**TGGT1_260190, microneme protein MIC13 in Toxoplasma gondii**

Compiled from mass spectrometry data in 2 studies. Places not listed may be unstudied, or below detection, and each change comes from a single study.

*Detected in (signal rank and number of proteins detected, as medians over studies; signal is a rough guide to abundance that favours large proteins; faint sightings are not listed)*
  tachyzoites	#2100 of 5300 (1 study)

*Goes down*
  1% oxygen vs 21% oxygen, in parasites with wild-type TgPRO, in Toxoplasma gondii tachyzoites (RH dKU80 background) complemented with TgPRO, grown in human fibroblasts and isolated: 2.8× (n=3)
  1% oxygen vs 21% oxygen, in parasites with RNA-binding-deficient TgPRO mutant, in Toxoplasma gondii tachyzoites (RH dKU80 background) complemented with TgPRO, grown in human fibroblasts and isolated: 2× (n=3)